Isoursodeoxycholic acid sulfate

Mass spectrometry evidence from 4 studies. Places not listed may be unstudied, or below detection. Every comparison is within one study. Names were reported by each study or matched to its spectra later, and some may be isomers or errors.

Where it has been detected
• blood plasma (Homo sapiens)	2 studies
• mid small intestine contents (Mus musculus)	1 study
• distal small intestine contents (Mus musculus)	1 study
• cecal contents (Mus musculus)	1 study
• colon contents (Mus musculus)	1 study
• feces (microbial community with Homo sapiens)	1 study

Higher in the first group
• stool of people with primary Clostridioides difficile infection; week 2 vs week 1 after diagnosis: 6x (n=46)
• stool of people with primary Clostridioides difficile infection; week 4 vs week 1 after diagnosis: 7.7x (n=36)